**LexA repressor (lexA) in Zymomonas mobilis**

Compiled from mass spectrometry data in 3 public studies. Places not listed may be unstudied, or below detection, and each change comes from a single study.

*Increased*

• 6 h vs first sample during ammonium-limited shift to N2 fixation [anaerobic minimal-medium cultures of Zymomonas mobilis ZM4 grown on glucose]: 1.6-fold (n=3)

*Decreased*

• aerobic vs anaerobic growth, rich medium, stationary phase [Zymomonas mobilis ZM4 cells grown in rich medium with glucose]: 1.6-fold (n=3)
• 50% hydrolysate vs minimal medium [Zymomonas mobilis ZM4 cultures grown anaerobically]: 1.6-fold (n=3)